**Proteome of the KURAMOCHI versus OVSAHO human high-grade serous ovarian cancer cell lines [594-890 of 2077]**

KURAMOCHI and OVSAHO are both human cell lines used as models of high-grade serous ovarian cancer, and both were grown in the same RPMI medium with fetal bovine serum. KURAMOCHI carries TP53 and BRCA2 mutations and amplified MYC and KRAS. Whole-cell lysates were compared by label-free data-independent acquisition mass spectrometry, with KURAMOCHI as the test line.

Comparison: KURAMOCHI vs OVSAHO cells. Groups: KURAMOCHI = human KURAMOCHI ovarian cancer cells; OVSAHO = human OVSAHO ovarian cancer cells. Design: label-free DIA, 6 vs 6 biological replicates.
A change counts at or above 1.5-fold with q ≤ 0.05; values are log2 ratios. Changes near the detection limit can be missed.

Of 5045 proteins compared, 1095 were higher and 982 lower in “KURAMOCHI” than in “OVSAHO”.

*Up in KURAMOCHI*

| Gene name | Name | Log2 fold change |
| --- | --- | --- |
| SNCG | Gamma-synuclein | +1.6 |
| PTGFRN | Prostaglandin F2 receptor negative regulator | +1.6 |
| CAVIN1 | Caveolae-associated protein 1 | +1.6 |
| CFL2 | Cofilin-2 | +1.6 |
| RABGAP1 | Rab GTPase-activating protein 1 | +1.6 |
| EML2 | Echinoderm microtubule-associated protein-like 2 | +1.6 |
| NCOA7 | Nuclear receptor coactivator 7 | +1.6 |
| CAMK2D | Calcium/calmodulin-dependent protein kinase type II subunit delta | +1.6 |
| APP | Amyloid-beta precursor protein | +1.6 |
| DNAH8 | Dynein axonemal heavy chain 8 | +1.6 |
| TONSL | Tonsoku-like protein | +1.6 |
| LAMB1 | Laminin subunit beta-1 | +1.6 |
| CKAP4 | Cytoskeleton-associated protein 4 | +1.6 |
| CSRP2 | Cysteine and glycine-rich protein 2 | +1.6 |
| NUMBL | Numb-like protein | +1.6 |
| ACTN1 | Alpha-actinin-1 | +1.6 |
| GNAS | Guanine nucleotide-binding protein G(s) subunit alpha isoforms short | +1.6 |
| CAPNS1 | Calpain small subunit 1 | +1.6 |
| VCPIP1 | Deubiquitinating protein VCPIP1 | +1.6 |
| PARP10 | Protein mono-ADP-ribosyltransferase PARP10 | +1.6 |
| GBP2 | Guanylate-binding protein 2 | +1.6 |
| RBCK1 | RanBP-type and C3HC4-type zinc finger-containing protein 1 | +1.6 |
| STX12 | Syntaxin-12 | +1.6 |
| PFAS | Phosphoribosylformylglycinamidine synthase | +1.6 |
| INTS13 | Integrator complex subunit 13 | +1.6 |
| ARHGEF40 | Rho guanine nucleotide exchange factor 40 | +1.6 |
| NAGA | Alpha-N-acetylgalactosaminidase | +1.6 |
| BDH2 | Dehydrogenase/reductase SDR family member 6 | +1.6 |
| HECTD3 | E3 ubiquitin-protein ligase HECTD3 | +1.6 |
| CEMIP2 | Cell surface hyaluronidase CEMIP2 | +1.6 |
| UBL7 | Ubiquitin-like protein 7 | +1.6 |
| ITM2B | Integral membrane protein 2B | +1.6 |
| PPL | Periplakin | +1.6 |
| MID1 | E3 ubiquitin-protein ligase Midline-1 | +1.6 |
| ADD1 | Alpha-adducin | +1.6 |
| HADH | Hydroxyacyl-coenzyme A dehydrogenase, mitochondrial | +1.6 |
| DCAF8 | DDB1- and CUL4-associated factor 8 | +1.5 |
| UFM1 | Ubiquitin-fold modifier 1 | +1.5 |
| MTDH | Protein LYRIC | +1.5 |
| GOLIM4 | Golgi integral membrane protein 4 | +1.5 |
| SH3PXD2B | SH3 and PX domain-containing protein 2B | +1.5 |
| PODXL | Podocalyxin | +1.5 |
| NAT14 | Probable N-acetyltransferase 14 | +1.5 |
| PLCB3 | 1-phosphatidylinositol 4,5-bisphosphate phosphodiesterase beta-3 | +1.5 |
| SPECC1L | Cytospin-A | +1.5 |
| PDP1 | [Pyruvate dehydrogenase [acetyl-transferring]]-phosphatase 1, mitochondrial | +1.5 |
| GNAI2 | Guanine nucleotide-binding protein G(i) subunit alpha-2 | +1.5 |
| ANKFY1 | Rabankyrin-5 | +1.5 |
| PTPN14 | Tyrosine-protein phosphatase non-receptor type 14 | +1.5 |
| MROH1 | Maestro heat-like repeat-containing protein family member 1 | +1.5 |
| SCAMP4 | Secretory carrier-associated membrane protein 4 | +1.5 |
| ABRACL | Costars family protein ABRACL | +1.5 |
| CHMP7 | Charged multivesicular body protein 7 | +1.5 |
| PLD3 | 5'-3' exonuclease PLD3 | +1.5 |
| TMOD3 | Tropomodulin-3 | +1.5 |
| NGLY1 | Peptide-N(4)-(N-acetyl-beta-glucosaminyl)asparagine amidase | +1.5 |
| PLEC | Plectin | +1.5 |
| NHSL3 | NHS-like protein 3 | +1.5 |
| GPR107 | Protein GPR107 | +1.5 |
| P3H3 | Prolyl 3-hydroxylase 3 | +1.5 |
| LAMC1 | Laminin subunit gamma-1 | +1.5 |
| NUDCD1 | NudC domain-containing protein 1 | +1.5 |
| VAT1 | Synaptic vesicle membrane protein VAT-1 homolog | +1.5 |
| GOPC | Golgi-associated PDZ and coiled-coil motif-containing protein | +1.5 |
| NEU1 | Sialidase-1 | +1.5 |
| PPP5C | Serine/threonine-protein phosphatase 5 | +1.5 |
| PNKP | Bifunctional polynucleotide phosphatase/kinase | +1.5 |
| MEMO1 | Protein MEMO1 | +1.5 |
| CLGN | Calmegin | +1.5 |
| EML4 | Echinoderm microtubule-associated protein-like 4 | +1.5 |
| CLPTM1 | Putative lipid scramblase CLPTM1 | +1.5 |
| DYNC2H1 | Cytoplasmic dynein 2 heavy chain 1 | +1.5 |
| LLGL1 | Lethal(2) giant larvae protein homolog 1 | +1.5 |
| EPDR1 | Mammalian ependymin-related protein 1 | +1.5 |
| PXN | Paxillin | +1.5 |
| LIMS1 | LIM and senescent cell antigen-like-containing domain protein 1 | +1.4 |
| SMARCC1 | SWI/SNF complex subunit SMARCC1 | +1.4 |
| KIF1C/KIF1B/KIF1A | Kinesin-like protein KIF1C | +1.4 |
| TANC1 | Protein TANC1 | +1.4 |
| CCNY | Cyclin-Y | +1.4 |
| ICMT | Protein-S-isoprenylcysteine O-methyltransferase | +1.4 |
| SLC37A3 | Sugar phosphate exchanger 3 | +1.4 |
| PKP4 | Plakophilin-4 | +1.4 |
| ANXA3 | Annexin A3 | +1.4 |
| IFIT1 | Antiviral innate immune response effector IFIT1 | +1.4 |
| CRYAB | Alpha-crystallin B chain | +1.4 |
| RBMS1 | RNA-binding motif, single-stranded-interacting protein 1 | +1.4 |
| NAPA | Alpha-soluble NSF attachment protein | +1.4 |
| FANCD2 | Fanconi anemia group D2 protein | +1.4 |
| EPPK1 | Epiplakin | +1.4 |
| CSRP1 | Cysteine and glycine-rich protein 1 | +1.4 |
| MICALL2 | MICAL-like protein 2 | +1.4 |
| CYC1 | Cytochrome c1, heme protein, mitochondrial | +1.4 |
| DYNLT1 | Dynein light chain Tctex-type 1 | +1.4 |
| SCAF4 | SR-related and CTD-associated factor 4 | +1.4 |
| L1RE1 | LINE-1 retrotransposable element ORF1 protein | +1.4 |
| PDS5B | Sister chromatid cohesion protein PDS5 homolog B | +1.4 |
| CSK | Tyrosine-protein kinase CSK | +1.4 |
| HNRNPUL1 | Heterogeneous nuclear ribonucleoprotein U-like protein 1 | +1.4 |
| GFUS | GDP-L-fucose synthase | +1.4 |
| FUCA1 | Tissue alpha-L-fucosidase | +1.4 |
| RHOT2 | Mitochondrial Rho GTPase 2 | +1.4 |
| TRAF6 | TNF receptor-associated factor 6 | +1.4 |
| PKP2 | Plakophilin-2 | +1.4 |
| ATP6V1H | V-type proton ATPase subunit H | +1.4 |
| STT3A | Dolichyl-diphosphooligosaccharide--protein glycosyltransferase subunit STT3A | +1.4 |
| HACL1 | 2-hydroxyacyl-CoA lyase 1 | +1.4 |
| SPTBN1 | Spectrin beta chain, non-erythrocytic 1 | +1.4 |
| HIBCH | 3-hydroxyisobutyryl-CoA hydrolase, mitochondrial | +1.4 |
| PSMD5 | 26S proteasome non-ATPase regulatory subunit 5 | +1.4 |
| PTGR2 | Prostaglandin reductase 2 | +1.4 |
| PPP1R18 | Phostensin | +1.4 |
| MED14 | Mediator of RNA polymerase II transcription subunit 14 | +1.4 |
| MPDU1 | Mannose-P-dolichol utilization defect 1 protein | +1.4 |
| EFNB1 | Ephrin-B1 | +1.4 |
| ACTB/ACTG1 | Actin, cytoplasmic 1 | +1.4 |
| BPNT1 | 3'(2'),5'-bisphosphate nucleotidase 1 | +1.4 |
| SCO1 | Protein SCO1 homolog, mitochondrial | +1.4 |
| RDX | Radixin | +1.4 |
| ADA | Adenosine deaminase | +1.4 |
| LIMA1 | LIM domain and actin-binding protein 1 | +1.4 |
| RMDN1 | Regulator of microtubule dynamics protein 1 | +1.4 |
| TMED5 | Transmembrane emp24 domain-containing protein 5 | +1.4 |
| RAP1GDS1 | Rap1 GTPase-GDP dissociation stimulator 1 | +1.4 |
| LMAN2L | VIP36-like protein | +1.4 |
| AKR1A1 | Aldo-keto reductase family 1 member A1 | +1.4 |
| AKAP13 | A-kinase anchor protein 13 | +1.4 |
| PSPC1 | Paraspeckle component 1 | +1.4 |
| ARHGAP35 | Rho GTPase-activating protein 35 | +1.4 |
| MGST2 | Microsomal glutathione S-transferase 2 | +1.4 |
| MISP | Mitotic interactor and substrate of PLK1 | +1.3 |
| PDLIM2 | PDZ and LIM domain protein 2 | +1.3 |
| YTHDF3 | YTH domain-containing family protein 3 | +1.3 |
| FKBP9 | Peptidyl-prolyl cis-trans isomerase FKBP9 | +1.3 |
| ARHGAP5 | Rho GTPase-activating protein 5 | +1.3 |
| MAP4K3 | Mitogen-activated protein kinase kinase kinase kinase 3 | +1.3 |
| DYNC1LI2 | Cytoplasmic dynein 1 light intermediate chain 2 | +1.3 |
| RAB2B | Ras-related protein Rab-2B | +1.3 |
| CEP43 | Centrosomal protein 43 | +1.3 |
| SP100 | Nuclear autoantigen Sp-100 | +1.3 |
| AGRN | Agrin | +1.3 |
| OTUD6B | Deubiquitinase OTUD6B | +1.3 |
| UBE2V2 | Ubiquitin-conjugating enzyme E2 variant 2 | +1.3 |
| NDRG2 | Protein NDRG2 | +1.3 |
| REXO2 | Oligoribonuclease, mitochondrial | +1.3 |
| AFAP1L2 | Actin filament-associated protein 1-like 2 | +1.3 |
| IPO9 | Importin-9 | +1.3 |
| MCM4 | DNA replication licensing factor MCM4 | +1.3 |

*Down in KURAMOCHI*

| Gene name | Protein | Log2 fold change |
| --- | --- | --- |
| LDLR | Low-density lipoprotein receptor | -1.4 |
| RASA1 | Ras GTPase-activating protein 1 | -1.4 |
| NDUFA12 | NADH dehydrogenase [ubiquinone] 1 alpha subcomplex subunit 12 | -1.4 |
| METTL13 | eEF1A lysine and N-terminal methyltransferase | -1.4 |
| NHP2 | H/ACA ribonucleoprotein complex subunit 2 | -1.4 |
| CTSB | Cathepsin B | -1.4 |
| Mgu | Uroporphyrinogen-III synthase | -1.4 |
| PLK1 | Serine/threonine-protein kinase PLK1 | -1.4 |
| FH | Fumarate hydratase, mitochondrial | -1.4 |
| SNX5 | Sorting nexin-5 | -1.4 |
| HCCS | Holocytochrome c-type synthase | -1.4 |
| SRP19 | Signal recognition particle 19 kDa protein | -1.4 |
| TFB2M | Dimethyladenosine transferase 2, mitochondrial | -1.4 |
| UMPS | Uridine 5'-monophosphate synthase | -1.4 |
| CRNKL1 | Crooked neck-like protein 1 | -1.4 |
| RACGAP1 | Rac GTPase-activating protein 1 | -1.4 |
| AAR2 | Protein AAR2 homolog | -1.4 |
| CWF19L1 | CWF19-like protein 1 | -1.4 |
| WASH6P | WAS protein family homolog 6 | -1.4 |
| NDUFA6 | NADH dehydrogenase [ubiquinone] 1 alpha subcomplex subunit 6 | -1.4 |
| TSTD1 | Thiosulfate:glutathione sulfurtransferase | -1.4 |
| IPO5 | Importin-5 | -1.4 |
| NDUFS4 | NADH dehydrogenase [ubiquinone] iron-sulfur protein 4, mitochondrial | -1.4 |
| MICU2 | Calcium uptake protein 2, mitochondrial | -1.4 |
| NDUFB1 | NADH dehydrogenase [ubiquinone] 1 beta subcomplex subunit 1 | -1.4 |
| DDX47 | Probable ATP-dependent RNA helicase DDX47 | -1.4 |
| RBM28 | RNA-binding protein 28 | -1.4 |
| PLEKHA1 | Pleckstrin homology domain-containing family A member 1 | -1.4 |
| PNO1 | RNA-binding protein PNO1 | -1.4 |
| STOML2 | Stomatin-like protein 2, mitochondrial | -1.4 |
| GTSE1 | G2 and S phase-expressed protein 1 | -1.4 |
| XPOT | Exportin-T | -1.4 |
| MT-ND5 | NADH-ubiquinone oxidoreductase chain 5 | -1.4 |
| UTP20 | Small subunit processome component 20 homolog | -1.4 |
| KIFC1 | Kinesin-like protein KIFC1 | -1.4 |
| DCAKD | Dephospho-CoA kinase domain-containing protein | -1.4 |
| TMEM30A | Cell cycle control protein 50A | -1.4 |
| UPF1 | Regulator of nonsense transcripts 1 | -1.4 |
| HSD17B10 | 3-hydroxyacyl-CoA dehydrogenase type-2 | -1.4 |
| ALG2 | Alpha-1,3/1,6-mannosyltransferase ALG2 | -1.4 |
| CTDP1 | RNA polymerase II subunit A C-terminal domain phosphatase | -1.4 |
| RPTOR | Regulatory-associated protein of mTOR | -1.3 |
| UPF3B | Regulator of nonsense transcripts 3B | -1.3 |
| PTGR1 | Prostaglandin reductase 1 | -1.3 |
| NOL6 | Nucleolar protein 6 | -1.3 |
| NDUFC2 | NADH dehydrogenase [ubiquinone] 1 subunit C2 | -1.3 |
| ERAL1 | GTPase Era, mitochondrial | -1.3 |
| DDX54 | ATP-dependent RNA helicase DDX54 | -1.3 |
| VMA21 | Vacuolar ATPase assembly integral membrane protein VMA21 | -1.3 |
| ATP11C | Phospholipid-transporting ATPase IG | -1.3 |
| PRPS2 | Ribose-phosphate pyrophosphokinase 2 | -1.3 |
| HJURP | Holliday junction recognition protein | -1.3 |
| ENDOG | Endonuclease G, mitochondrial | -1.3 |
| TTC17 | Tetratricopeptide repeat protein 17 | -1.3 |
| UTP25 | U3 small nucleolar RNA-associated protein 25 homolog | -1.3 |
| TPX2 | Targeting protein for Xklp2 | -1.3 |
| SPDL1 | Protein Spindly | -1.3 |
| SLC38A1 | Sodium-coupled neutral amino acid symporter 1 | -1.3 |
| MPC2 | Mitochondrial pyruvate carrier 2 | -1.3 |
| TIMM17B | Mitochondrial import inner membrane translocase subunit Tim17-B | -1.3 |
| PLTP | Phospholipid transfer protein | -1.3 |
| KIF4A | Chromosome-associated kinesin KIF4A | -1.3 |
| TTC38 | Tetratricopeptide repeat protein 38 | -1.3 |
| CPT1A | Carnitine O-palmitoyltransferase 1, liver isoform | -1.3 |
| PHGDH | D-3-phosphoglycerate dehydrogenase | -1.3 |
| HINT2 | Adenosine 5'-monophosphoramidase HINT2 | -1.3 |
| LSM14B | Protein LSM14 homolog B | -1.3 |
| SDF2L1 | Stromal cell-derived factor 2-like protein 1 | -1.3 |
| IFITM3 | Interferon-induced transmembrane protein 3 | -1.3 |
| UNG | Uracil-DNA glycosylase | -1.3 |
| SRP68 | Signal recognition particle subunit SRP68 | -1.3 |
| ACOX1 | Peroxisomal acyl-coenzyme A oxidase 1 | -1.3 |
| LRBA | Lipopolysaccharide-responsive and beige-like anchor protein | -1.3 |
| NFKB2 | Nuclear factor NF-kappa-B p100 subunit | -1.3 |
| HSPA9 | Stress-70 protein, mitochondrial | -1.3 |
| ATP5PO | ATP synthase peripheral stalk subunit OSCP, mitochondrial | -1.3 |
| FBXL12 | F-box/LRR-repeat protein 12 | -1.3 |
| LIPA | Lysosomal acid lipase/cholesteryl ester hydrolase | -1.3 |
| NDUFB3 | NADH dehydrogenase [ubiquinone] 1 beta subcomplex subunit 3 | -1.3 |
| SLC4A1AP | Kanadaptin | -1.3 |
| ALKBH2 | DNA oxidative demethylase ALKBH2 | -1.3 |
| PSMG4 | Proteasome assembly chaperone 4 | -1.3 |
| HMGN5 | High mobility group nucleosome-binding domain-containing protein 5 | -1.3 |
| NOL11 | Nucleolar protein 11 | -1.3 |
| FAM83D | Protein FAM83D | -1.3 |
| SRP72 | Signal recognition particle subunit SRP72 | -1.3 |
| PIK3C3 | Phosphatidylinositol 3-kinase catalytic subunit type 3 | -1.3 |
| BRD4 | Bromodomain-containing protein 4 | -1.3 |
| KIF23 | Kinesin-like protein KIF23 | -1.2 |
| BTF3 | Transcription factor BTF3 | -1.2 |
| PDCD4 | Programmed cell death protein 4 | -1.2 |
| GPX8 | Probable glutathione peroxidase 8 | -1.2 |
| NACC1 | Nucleus accumbens-associated protein 1 | -1.2 |
| SYAP1 | Synapse-associated protein 1 | -1.2 |
| PTPRJ | Receptor-type tyrosine-protein phosphatase eta | -1.2 |
| DPCD | Protein DPCD | -1.2 |
| CDC37 | Hsp90 co-chaperone Cdc37 | -1.2 |
| PARL | Presenilin-associated rhomboid-like protein, mitochondrial | -1.2 |
| GLRX3 | Glutaredoxin-3 | -1.2 |
| CEP55 | Centrosomal protein of 55 kDa | -1.2 |
| DNAJA2 | DnaJ homolog subfamily A member 2 | -1.2 |
| YBX3 | Y-box-binding protein 3 | -1.2 |
| HK1 | Hexokinase-1 | -1.2 |
| MYG1 | MYG1 exonuclease | -1.2 |
| CARS2 | Probable cysteine--tRNA ligase, mitochondrial | -1.2 |
| MAP1S | Microtubule-associated protein 1S | -1.2 |
| ECSIT | Evolutionarily conserved signaling intermediate in Toll pathway, mitochondrial | -1.2 |
| SERPINB8 | Serpin B8 | -1.2 |
| KPNA2 | Importin subunit alpha-1 | -1.2 |
| MYO6 | Unconventional myosin-VI | -1.2 |
| PPID | Peptidyl-prolyl cis-trans isomerase D | -1.2 |
| PCCA | Propionyl-CoA carboxylase alpha chain, mitochondrial | -1.2 |
| VPS13A | Intermembrane lipid transfer protein VPS13A | -1.2 |
| KDSR | 3-ketodihydrosphingosine reductase | -1.2 |
| PSMG2 | Proteasome assembly chaperone 2 | -1.2 |
| RRP7A | Ribosomal RNA-processing protein 7 homolog A | -1.2 |
| PIK3R2 | Phosphatidylinositol 3-kinase regulatory subunit beta | -1.2 |
| DDX27 | Probable ATP-dependent RNA helicase DDX27 | -1.2 |
| C2CD5 | C2 domain-containing protein 5 | -1.2 |
| PRDX5 | Peroxiredoxin-5, mitochondrial | -1.2 |
| PSMG3 | Proteasome assembly chaperone 3 | -1.2 |
| LLPH | Protein LLP homolog | -1.2 |
| CBLB | E3 ubiquitin-protein ligase CBL-B | -1.2 |
| HEBP2 | Heme-binding protein 2 | -1.2 |
| NDUFB4 | NADH dehydrogenase [ubiquinone] 1 beta subcomplex subunit 4 | -1.2 |
| CPNE1 | Copine-1 | -1.2 |
| INTS9 | Integrator complex subunit 9 | -1.2 |
| DPH2 | 2-(3-amino-3-carboxypropyl)histidine synthase subunit 2 | -1.2 |
| C1orf226 | Uncharacterized protein C1orf226 | -1.2 |
| ABCF3 | ATP-binding cassette sub-family F member 3 | -1.2 |
| LMAN1 | Protein ERGIC-53 | -1.2 |
| XPO7 | Exportin-7 | -1.2 |
| ZDHHC13 | Palmitoyltransferase ZDHHC13 | -1.2 |
| DNM2 | Dynamin-2 | -1.2 |
| EMG1 | Ribosomal RNA small subunit methyltransferase NEP1 | -1.2 |
| LMNB1 | Lamin-B1 | -1.2 |
| PDCD11 | Protein RRP5 homolog | -1.2 |
| PCCB | Propionyl-CoA carboxylase beta chain, mitochondrial | -1.2 |
| GET3 | ATPase GET3 | -1.2 |
| CTNNBL1 | Beta-catenin-like protein 1 | -1.2 |
| PI4K2A | Phosphatidylinositol 4-kinase type 2-alpha | -1.2 |
| TMEM33 | Transmembrane protein 33 | -1.2 |
| VPS26A | Vacuolar protein sorting-associated protein 26A | -1.2 |
| SLC26A2 | Sulfate transporter | -1.2 |
| ARFIP2 | Arfaptin-2 | -1.2 |
| IMPACT | Protein IMPACT | -1.2 |
| TRUB1 | Pseudouridylate synthase TRUB1 | -1.2 |
| ATP5F1B | ATP synthase F(1) complex subunit beta, mitochondrial | -1.2 |
| FECH | Ferrochelatase, mitochondrial | -1.2 |